# TG 18:0_18:2_20:4

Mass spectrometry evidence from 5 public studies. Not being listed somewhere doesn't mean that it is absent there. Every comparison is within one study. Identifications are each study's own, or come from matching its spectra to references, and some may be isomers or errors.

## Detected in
- small intestine (Mus musculus): 1 study
- blood plasma (Mus musculus): 1 study
- pancreatic tumor cancer cells (Mus musculus): 1 study

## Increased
- colorectal cancer vs healthy controls — human feces — 4.6-fold (n=30)
- mFOLFIRINOX for 24 h vs vehicle — human MiaPaCa-2 pancreatic cancer cells — 4.5-fold (n=3)